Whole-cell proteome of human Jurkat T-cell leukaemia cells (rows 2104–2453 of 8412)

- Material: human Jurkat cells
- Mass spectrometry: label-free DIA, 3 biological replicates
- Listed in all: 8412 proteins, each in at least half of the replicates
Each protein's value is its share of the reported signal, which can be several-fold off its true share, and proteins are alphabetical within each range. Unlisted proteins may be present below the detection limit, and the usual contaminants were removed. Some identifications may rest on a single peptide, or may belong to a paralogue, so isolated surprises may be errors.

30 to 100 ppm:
Symbol,Protein id,Protein name
AAMP,Q13685,Angio-associated migratory cell protein
ABCC1,P33527,Multidrug resistance-associated protein 1
ACTR1B,P42025,Beta-centractin
ADNP,Q9H2P0,Activity-dependent neuroprotector homeobox protein
ADRM1,Q16186,Proteasomal ubiquitin receptor ADRM1
AGFG1,P52594,Arf-GAP domain and FG repeat-containing protein 1
AHCYL1,O43865,S-adenosylhomocysteine hydrolase-like protein 1
AKAP8L,Q9ULX6,A-kinase anchor protein 8-like
ALDH5A1,P51649,"Succinate-semialdehyde dehydrogenase, mitochondrial"
ALG3,Q92685,"Dol-P-Man:Man(5)GlcNAc(2)-PP-Dol alpha-1,3-mannosyltransferase"
ALOX5AP,P20292,Arachidonate 5-lipoxygenase-activating protein
AP1AR,Q63HQ0,AP-1 complex-associated regulatory protein
AP3D1,O14617,AP-3 complex subunit delta-1
APIP,Q96GX9,Methylthioribulose-1-phosphate dehydratase
APMAP,Q9HDC9,Adipocyte plasma membrane-associated protein
ARHGAP17,Q68EM7,Rho GTPase-activating protein 17
ARHGEF7,Q14155,Rho guanine nucleotide exchange factor 7
ARID1A,O14497,AT-rich interactive domain-containing protein 1A
ARL2BP,Q9Y2Y0,ADP-ribosylation factor-like protein 2-binding protein
ARL8B,Q9NVJ2,ADP-ribosylation factor-like protein 8B
ARMC6,Q6NXE6,Armadillo repeat-containing protein 6
ARPC1A,Q92747,Actin-related protein 2/3 complex subunit 1A
ATP13A1,Q9HD20,Endoplasmic reticulum transmembrane helix translocase
ATP1A3,P13637,Sodium/potassium-transporting ATPase subunit alpha-3
ATP2B1,P20020,Plasma membrane calcium-transporting ATPase 1
ATP6V0D1,P61421,V-type proton ATPase subunit d 1
ATP6V1G1,O75348,V-type proton ATPase subunit G 1
BAZ1A,Q9NRL2,Bromodomain adjacent to zinc finger domain protein 1A
BCHE,P06276,Cholinesterase
BUD13,Q9BRD0,BUD13 homolog
C11orf98,E9PRG8,Uncharacterized protein C11orf98
C1orf122,Q6ZSJ8,Uncharacterized protein C1orf122
CABIN1,Q9Y6J0,Calcineurin-binding protein cabin-1
CAMK4,Q16566,Calcium/calmodulin-dependent protein kinase type IV
CASP7,P55210,Caspase-7
CAV2,P51636,Caveolin-2
CCDC25,Q86WR0,Coiled-coil domain-containing protein 25
CCDC50,Q8IVM0,Coiled-coil domain-containing protein 50
CCZ1B/CCZ1,P86790,Vacuolar fusion protein CCZ1 homolog B
CD1B,P29016,T-cell surface glycoprotein CD1b
CDC34,P49427,Ubiquitin-conjugating enzyme E2 R1
CDCA8,Q53HL2,Borealin
CDK9,P50750,Cyclin-dependent kinase 9
CDKAL1,Q5VV42,Threonylcarbamoyladenosine tRNA methylthiotransferase
CERS4,Q9HA82,Ceramide synthase 4
CHD1L,Q86WJ1,Chromodomain-helicase-DNA-binding protein 1-like
CHMP1A,Q9HD42,Charged multivesicular body protein 1a
CIAO1,O76071,Probable cytosolic iron-sulfur protein assembly protein CIAO1
CKS1B,P61024,Cyclin-dependent kinases regulatory subunit 1
CMAS,Q8NFW8,N-acylneuraminate cytidylyltransferase
CMPK2,Q5EBM0,"UMP-CMP kinase 2, mitochondrial"
CNOT2,Q9NZN8,CCR4-NOT transcription complex subunit 2
CNOT3,O75175,CCR4-NOT transcription complex subunit 3
COG8,Q96MW5,Conserved oligomeric Golgi complex subunit 8
COLGALT1,Q8NBJ5,Procollagen galactosyltransferase 1
COX7B,P24311,"Cytochrome c oxidase subunit 7B, mitochondrial"
COX8A,P10176,"Cytochrome c oxidase subunit 8A, mitochondrial"
CPSF4,O95639,Cleavage and polyadenylation specificity factor subunit 4
CPT2,P23786,"Carnitine O-palmitoyltransferase 2, mitochondrial"
CPVL,Q9H3G5,Probable serine carboxypeptidase CPVL
CRLF3,Q8IUI8,Cytokine receptor-like factor 3
CRNKL1,Q9BZJ0,Crooked neck-like protein 1
CRYZL1,O95825,Quinone oxidoreductase-like protein 1
CSRP1,P21291,Cysteine and glycine-rich protein 1
CTDSPL2,Q05D32,CTD small phosphatase-like protein 2
CXorf38,Q8TB03,Uncharacterized protein CXorf38
DARS2,Q6PI48,"Aspartate--tRNA ligase, mitochondrial"
DBR1,Q9UK59,Lariat debranching enzyme
DCAF7,P61962,DDB1- and CUL4-associated factor 7
DDB2,Q92466,DNA damage-binding protein 2
DDX49,Q9Y6V7,Probable ATP-dependent RNA helicase DDX49
DDX51,Q8N8A6,ATP-dependent RNA helicase DDX51
DDX52,Q9Y2R4,Probable ATP-dependent RNA helicase DDX52
DDX56,Q9NY93,Probable ATP-dependent RNA helicase DDX56
DERA,Q9Y315,Deoxyribose-phosphate aldolase
DHCR24,Q15392,Delta(24)-sterol reductase
DHRS7,Q9Y394,Dehydrogenase/reductase SDR family member 7
DHX37,Q8IY37,Probable ATP-dependent RNA helicase DHX37
DHX40,Q8IX18,Probable ATP-dependent RNA helicase DHX40
DIS3,Q9Y2L1,Exosome complex exonuclease RRP44
DLGAP5,Q15398,Disks large-associated protein 5
DNPEP,Q9ULA0,Aspartyl aminopeptidase
DPYSL3,Q14195,Dihydropyrimidinase-related protein 3
DRG2,P55039,Developmentally-regulated GTP-binding protein 2
EIF2D,P41214,Eukaryotic translation initiation factor 2D
EIF4EBP1,Q13541,Eukaryotic translation initiation factor 4E-binding protein 1
ELP1,O95163,Elongator complex protein 1
ENPP4,Q9Y6X5,Bis(5'-adenosyl)-triphosphatase ENPP4
ESF1,Q9H501,ESF1 homolog
ETS1,P14921,Protein C-ets-1
EXOC4,Q96A65,Exocyst complex component 4
EXOSC1,Q9Y3B2,Exosome complex component CSL4
EXOSC4,Q9NPD3,Exosome complex component RRP41
EXOSC5,Q9NQT4,Exosome complex component RRP46
EXOSC6,Q5RKV6,Exosome complex component MTR3
EXOSC7,Q15024,Exosome complex component RRP42
FAF2,Q96CS3,FAS-associated factor 2
FAHD2A,Q96GK7,"Oxaloacetate tautomerase FAHD2A, mitochondrial"
FBXO6,Q9NRD1,F-box only protein 6
FIS1,Q9Y3D6,Mitochondrial fission 1 protein
FKBP2,P26885,Peptidyl-prolyl cis-trans isomerase FKBP2
FKBP8,Q14318,Peptidyl-prolyl cis-trans isomerase FKBP8
FOXK1,P85037,Forkhead box protein K1
FYB1,O15117,FYN-binding protein 1
FYTTD1,Q96QD9,UAP56-interacting factor
G6PC3,Q9BUM1,Glucose-6-phosphatase 3
GABARAP,O95166,Gamma-aminobutyric acid receptor-associated protein
GABPA,Q06546,GA-binding protein alpha chain
GAPVD1,Q14C86,GTPase-activating protein and VPS9 domain-containing protein 1
GATAD2B,Q8WXI9,Transcriptional repressor p66-beta
GBE1,Q04446,"1,4-alpha-glucan-branching enzyme"
GCC2,Q8IWJ2,GRIP and coiled-coil domain-containing protein 2
GCLC,P48506,Glutamate--cysteine ligase catalytic subunit
GET4,Q7L5D6,Golgi to ER traffic protein 4 homolog
GJB3,O75712,Gap junction beta-3 protein
GLG1,Q92896,Golgi apparatus protein 1
GLIPR2,Q9H4G4,Golgi-associated plant pathogenesis-related protein 1
GMPPA,Q96IJ6,Mannose-1-phosphate guanylyltransferase regulatory subunit alpha
GMPPB,Q9Y5P6,Mannose-1-phosphate guanylyltransferase catalytic subunit beta
GNA13,Q14344,Guanine nucleotide-binding protein subunit alpha-13
GNAQ,P50148,Guanine nucleotide-binding protein G(q) subunit alpha
GPALPP1,Q8IXQ4,GPALPP motifs-containing protein 1
GPHN,Q9NQX3,Gephyrin
GPN1,Q9HCN4,GPN-loop GTPase 1
GSTM1,P09488,Glutathione S-transferase Mu 1
GTF2B,Q00403,Transcription initiation factor IIB
GTF3C2,Q8WUA4,General transcription factor 3C polypeptide 2
GTF3C3,Q9Y5Q9,General transcription factor 3C polypeptide 3
GTPBP3,Q969Y2,"5-taurinomethyluridine-[tRNA] synthase subunit GTPB3, mitochondrial"
H1-3,P16402,Histone H1.3
HBS1L,Q9Y450,HBS1-like protein
HCCS,P53701,Holocytochrome c-type synthase
HEXA,P06865,Beta-hexosaminidase subunit alpha
HIKESHI,Q53FT3,Protein Hikeshi
HRAS,P01112,GTPase HRas
HSBP1,O75506,Heat shock factor-binding protein 1
ICAM2,P13598,Intercellular adhesion molecule 2
ICAM3,P32942,Intercellular adhesion molecule 3
IER3IP1,Q9Y5U9,Immediate early response 3-interacting protein 1
IFI16,Q16666,Gamma-interferon-inducible protein 16
IFT25,Q9Y547,Intraflagellar transport protein 25 homolog
IFT27,Q9BW83,Intraflagellar transport protein 27 homolog
IGBP1,P78318,Immunoglobulin-binding protein 1
INTS13,Q9NVM9,Integrator complex subunit 13
INTS3,Q68E01,Integrator complex subunit 3
IPO11,Q9UI26,Importin-11
IRF2BP2,Q7Z5L9,Interferon regulatory factor 2-binding protein 2
IRGQ,Q8WZA9,Immunity-related GTPase family Q protein
IVD,P26440,"Isovaleryl-CoA dehydrogenase, mitochondrial"
KCNJ10,P78508,ATP-sensitive inward rectifier potassium channel 10
KDM4A,O75164,Lysine-specific demethylase 4A
KMT2C,Q8NEZ4,Histone-lysine N-methyltransferase 2C
KPNA1,P52294,Importin subunit alpha-5
KPNA4,O00629,Importin subunit alpha-3
KPNA6,O60684,Importin subunit alpha-7
KRI1,Q8N9T8,Protein KRI1 homolog
KTI12,Q96EK9,Protein KTI12 homolog
LACTB,P83111,"Serine beta-lactamase-like protein LACTB, mitochondrial"
LCP2,Q13094,Lymphocyte cytosolic protein 2
LDAF1,Q96B96,Lipid droplet assembly factor 1
LEMD2,Q8NC56,LEM domain-containing protein 2
LIN7C,Q9NUP9,Protein lin-7 homolog C
LRCH1,Q9Y2L9,Leucine-rich repeat and calponin homology domain-containing protein 1
LRCH2,Q5VUJ6,Leucine-rich repeat and calponin homology domain-containing protein 2
LRWD1,Q9UFC0,Leucine-rich repeat and WD repeat-containing protein 1
LSM2,Q9Y333,U6 snRNA-associated Sm-like protein LSm2
LTV1,Q96GA3,Protein LTV1 homolog
LYRM7,Q5U5X0,Complex III assembly factor LYRM7
LZTFL1,Q9NQ48,Leucine zipper transcription factor-like protein 1
MAP1LC3B2/MAP1LC3B,A6NCE7,Microtubule-associated protein 1 light chain 3 beta 2
MAPK3,P27361,Mitogen-activated protein kinase 3
MAPRE3,Q9UPY8,Microtubule-associated protein RP/EB family member 3
MAVS,Q7Z434,Mitochondrial antiviral-signaling protein
MAX,P61244,Protein max
MAZ,P56270,Myc-associated zinc finger protein
MCRIP1,C9JLW8,Mapk-regulated corepressor-interacting protein 1
MDC1,Q14676,Mediator of DNA damage checkpoint protein 1
MEPCE,Q7L2J0,7SK snRNA methylphosphate capping enzyme
MORF4L1,Q9UBU8,Mortality factor 4-like protein 1
MORF4L2,Q15014,Mortality factor 4-like protein 2
MOV10,Q9HCE1,Helicase MOV-10
MPHOSPH10,O00566,U3 small nucleolar ribonucleoprotein protein MPP10
MRE11,P49959,Double-strand break repair protein MRE11
MRGBP,Q9NV56,MRG/MORF4L-binding protein
MRPL1,Q9BYD6,Large ribosomal subunit protein uL1m
MRPL19,P49406,Large ribosomal subunit protein bL19m
MRPL46,Q9H2W6,Large ribosomal subunit protein mL46
MRPL53,Q96EL3,Large ribosomal subunit protein mL53
MRPS10,P82664,Small ribosomal subunit protein uS10m
MRPS11,P82912,Small ribosomal subunit protein uS11m
MRPS16,Q9Y3D3,Small ribosomal subunit protein bS16m
MRPS25,P82663,Small ribosomal subunit protein mS25
MRPS28,Q9Y2Q9,Small ribosomal subunit protein bS1m
MSL1,Q68DK7,Male-specific lethal 1 homolog
MTCH1,Q9NZJ7,Mitochondrial carrier homolog 1
MTMR3,Q13615,"Phosphatidylinositol-3,5-bisphosphate 3-phosphatase MTMR3"
MTX1,Q13505,Metaxin-1
MYO1G,B0I1T2,Unconventional myosin-Ig
NAPG,Q99747,Gamma-soluble NSF attachment protein
NBAS,A2RRP1,NBAS subunit of NRZ tethering complex
NCLN,Q969V3,BOS complex subunit NCLN
NDRG3,Q9UGV2,Protein NDRG3
NDUFA10,O95299,"NADH dehydrogenase [ubiquinone] 1 alpha subcomplex subunit 10, mitochondrial"
NDUFAB1,O14561,"Acyl carrier protein, mitochondrial"
NDUFAF4,Q9P032,NADH dehydrogenase [ubiquinone] 1 alpha subcomplex assembly factor 4
NDUFB2,O95178,"NADH dehydrogenase [ubiquinone] 1 beta subcomplex subunit 2, mitochondrial"
NDUFB8,O95169,"NADH dehydrogenase [ubiquinone] 1 beta subcomplex subunit 8, mitochondrial"
NDUFS8,O00217,"NADH dehydrogenase [ubiquinone] iron-sulfur protein 8, mitochondrial"
NEK4,P51957,Serine/threonine-protein kinase Nek4
NFATC2IP,Q8NCF5,NFATC2-interacting protein
NFU1,Q9UMS0,"NFU1 iron-sulfur cluster scaffold homolog, mitochondrial"
NIPSNAP3A,Q9UFN0,Protein NipSnap homolog 3A
NKTR,P30414,NK-tumor recognition protein
NMD3,Q96D46,60S ribosomal export protein NMD3
NOC4L,Q9BVI4,Nucleolar complex protein 4 homolog
NOL10,Q9BSC4,Nucleolar protein 10
NOL9,Q5SY16,Polynucleotide 5'-hydroxyl-kinase NOL9
NOP16,Q9Y3C1,Nucleolar protein 16
NOSIP,Q9Y314,Nitric oxide synthase-interacting protein
NR2C2AP,Q86WQ0,Nuclear receptor 2C2-associated protein
NSMCE1,Q8WV22,Non-structural maintenance of chromosomes element 1 homolog
NSUN5,Q96P11,28S rRNA (cytosine-C(5))-methyltransferase
NT5C2,P49902,Cytosolic purine 5'-nucleotidase
NUP85,Q9BW27,Nuclear pore complex protein Nup85
OAT,P04181,"Ornithine aminotransferase, mitochondrial"
OCIAD2,Q56VL3,OCIA domain-containing protein 2
OSBPL8,Q9BZF1,Oxysterol-binding protein-related protein 8
OXA1L,Q15070,Mitochondrial inner membrane protein OXA1L
PACSIN2,Q9UNF0,Protein kinase C and casein kinase substrate in neurons protein 2
PAIP1,Q9H074,Polyadenylate-binding protein-interacting protein 1
PCID2,Q5JVF3,PCI domain-containing protein 2
PDLIM1,O00151,PDZ and LIM domain protein 1
PEA15,Q15121,Astrocytic phosphoprotein PEA-15
PFKL,P17858,"ATP-dependent 6-phosphofructokinase, liver type"
PFKM,P08237,"ATP-dependent 6-phosphofructokinase, muscle type"
PGPEP1,Q9NXJ5,Pyroglutamyl-peptidase 1
PHIP,Q8WWQ0,PH-interacting protein
PHPT1,Q9NRX4,14 kDa phosphohistidine phosphatase
PITRM1,Q5JRX3,"Presequence protease, mitochondrial"
PLBD2,Q8NHP8,Putative phospholipase B-like 2
PM20D2,Q8IYS1,Xaa-Arg dipeptidase
PML,P29590,Protein PML
PNPO,Q9NVS9,Pyridoxine-5'-phosphate oxidase
POGZ,Q7Z3K3,Pogo transposable element with ZNF domain
POLA1,P09884,DNA polymerase alpha catalytic subunit
POLD2,P49005,DNA polymerase delta subunit 2
POLDIP3,Q9BY77,Polymerase delta-interacting protein 3
POLE3,Q9NRF9,DNA polymerase epsilon subunit 3
POLR2A,P24928,DNA-directed RNA polymerase II subunit RPB1
POLR2E,P19388,"DNA-directed RNA polymerases I, II, and III subunit RPABC1"
POLR2G,P62487,DNA-directed RNA polymerase II subunit RPB7
PPHLN1,Q8NEY8,Periphilin-1
PPIL3,Q9H2H8,Peptidyl-prolyl cis-trans isomerase-like 3
PPM1A,P35813,Protein phosphatase 1A
PPP1R9B,Q96SB3,Neurabin-2
PPP2CA,P67775,Serine/threonine-protein phosphatase 2A catalytic subunit alpha isoform
PPP4C,P60510,Serine/threonine-protein phosphatase 4 catalytic subunit
PPP6C,O00743,Serine/threonine-protein phosphatase 6 catalytic subunit
PRIM2,P49643,DNA primase large subunit
PRKCB,P05771,Protein kinase C beta type
PRKRA,O75569,Interferon-inducible double-stranded RNA-dependent protein kinase activator A
QTRT2,Q9H974,Queuine tRNA-ribosyltransferase accessory subunit 2
RAPGEF6,Q8TEU7,Rap guanine nucleotide exchange factor 6
RBM15,Q96T37,RNA-binding protein 15
RBM15B,Q8NDT2,Putative RNA-binding protein 15B
RECQL,P46063,ATP-dependent DNA helicase Q1
RHEB,Q15382,GTP-binding protein Rheb
RIC8A,Q9NPQ8,Chaperone Ric-8A
RNMT,O43148,mRNA cap guanine-N(7) methyltransferase
ROMO1,P60602,Reactive oxygen species modulator 1
RPF2,Q9H7B2,Ribosome production factor 2 homolog
RPP38,P78345,Ribonuclease P protein subunit p38
RPUSD1,Q9UJJ7,RNA pseudouridylate synthase domain-containing protein 1
RTF1,Q92541,RNA polymerase-associated protein RTF1 homolog
RUNX1,Q01196,Runt-related transcription factor 1
RXRB,P28702,Retinoic acid receptor RXR-beta
SAAL1,Q96ER3,Protein SAAL1
SAFB2,Q14151,Scaffold attachment factor B2
SAMD1,Q6SPF0,Sterile alpha motif domain-containing protein 1
SARS2,Q9NP81,"Serine--tRNA ligase, mitochondrial"
SDAD1,Q9NVU7,Protein SDA1 homolog
SDF2L1,Q9HCN8,Stromal cell-derived factor 2-like protein 1
SEC11C,Q9BY50,Signal peptidase complex catalytic subunit SEC11C
SEC23IP,Q9Y6Y8,SEC23-interacting protein
SEC61B,P60468,Protein transport protein Sec61 subunit beta
SEC63,Q9UGP8,Translocation protein SEC63 homolog
SENP3,Q9H4L4,Sentrin-specific protease 3
SEPTIN8,F8W8I8,Septin-8
SLC35A4,L0R6Q1,SLC35A4 upstream open reading frame protein
SMAP,O00193,Small acidic protein
SMARCB1,Q12824,SWI/SNF-related matrix-associated actin-dependent regulator of chromatin subfamily B member 1
SMARCD2,Q92925,SWI/SNF-related matrix-associated actin-dependent regulator of chromatin subfamily D member 2
SMC6,Q96SB8,Structural maintenance of chromosomes protein 6
SMPD4,Q9NXE4,Sphingomyelin phosphodiesterase 4
SOAT1,P35610,Sterol O-acyltransferase 1
SORBS3,O60504,Vinexin
SORT1,Q99523,Sortilin
SPEN,Q96T58,Msx2-interacting protein
SREK1,Q8WXA9,Splicing regulatory glutamine/lysine-rich protein 1
SRP19,P09132,Signal recognition particle 19 kDa protein
SSU72,Q9NP77,RNA polymerase II subunit A C-terminal domain phosphatase SSU72
STAU1,O95793,Double-stranded RNA-binding protein Staufen homolog 1
SUGP2,Q8IX01,SURP and G-patch domain-containing protein 2
SUMF2,Q8NBJ7,Inactive C-alpha-formylglycine-generating enzyme 2
SUN2,Q9UH99,SUN domain-containing protein 2
SUZ12,Q15022,Polycomb protein SUZ12
TACC3,Q9Y6A5,Transforming acidic coiled-coil-containing protein 3
TAF9,Q16594,Transcription initiation factor TFIID subunit 9
TBC1D15,Q8TC07,TBC1 domain family member 15
TBCE,Q15813,Tubulin-specific chaperone E
TCF12,Q99081,Transcription factor 12
THOC5,Q13769,THO complex subunit 5
THUMPD1,Q9NXG2,THUMP domain-containing protein 1
THUMPD3,Q9BV44,tRNA (guanine(6)-N(2))-methyltransferase THUMP3
TLE3,Q04726,Transducin-like enhancer protein 3
TLE4,Q04727,Transducin-like enhancer protein 4
TMA16,Q96EY4,Translation machinery-associated protein 16
TMED5,Q9Y3A6,Transmembrane emp24 domain-containing protein 5
TMEM256,Q8N2U0,Transmembrane protein 256
TMX3,Q96JJ7,Protein disulfide-isomerase TMX3
TNPO3,Q9Y5L0,Transportin-3
TOE1,Q96GM8,Target of EGR1 protein 1
TPM2,P07951,Tropomyosin beta chain
TRAPPC1,Q9Y5R8,Trafficking protein particle complex subunit 1
TRRAP,Q9Y4A5,Transformation/transcription domain-associated protein
TTC9C,Q8N5M4,Tetratricopeptide repeat protein 9C
TUT7,Q5VYS8,Terminal uridylyltransferase 7
UBE2C,O00762,Ubiquitin-conjugating enzyme E2 C
UBE2O,Q9C0C9,(E3-independent) E2 ubiquitin-conjugating enzyme
UBE2Q1,Q7Z7E8,Ubiquitin-conjugating enzyme E2 Q1
UBE3A,Q05086,Ubiquitin-protein ligase E3A
UPF2,Q9HAU5,Regulator of nonsense transcripts 2
UPF3B,Q9BZI7,Regulator of nonsense transcripts 3B
UTP14A,Q9BVJ6,U3 small nucleolar RNA-associated protein 14 homolog A
UTP15,Q8TED0,U3 small nucleolar RNA-associated protein 15 homolog
UTP20,O75691,Small subunit processome component 20 homolog
VAMP3,Q15836,Vesicle-associated membrane protein 3
VAV2,P52735,Guanine nucleotide exchange factor VAV2
VMA21,Q3ZAQ7,Vacuolar ATPase assembly integral membrane protein VMA21
WDR46,O15213,WD repeat-containing protein 46
WDR73,Q6P4I2,Integrator complex assembly factor WDR73
WDR75,Q8IWA0,WD repeat-containing protein 75
WIPF1,O43516,WAS/WASL-interacting protein family member 1
XAB2,Q9HCS7,Pre-mRNA-splicing factor SYF1
YKT6,O15498,Synaptobrevin homolog YKT6
YTHDF3,Q7Z739,YTH domain-containing family protein 3
ZC3H4,Q9UPT8,Zinc finger CCCH domain-containing protein 4
ZNF184,Q99676,Zinc finger protein 184
ZNF512,Q96ME7,Zinc finger protein 512
ZNRD2,O60232,Protein ZNRD2